# Mesocricetus auratus Bsg – Basigin

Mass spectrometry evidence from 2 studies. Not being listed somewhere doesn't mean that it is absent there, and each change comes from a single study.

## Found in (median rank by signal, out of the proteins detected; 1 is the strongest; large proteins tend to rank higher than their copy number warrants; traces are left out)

• BHK-21 cells | rank 650 of 7000 (1 study)
• inferior colliculus | rank 730 of 5000 (1 study)

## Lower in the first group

• 4 °C cold exposure vs 37 °C, in hamster BHK-21 fibroblast cells: 1.4-fold (n=4)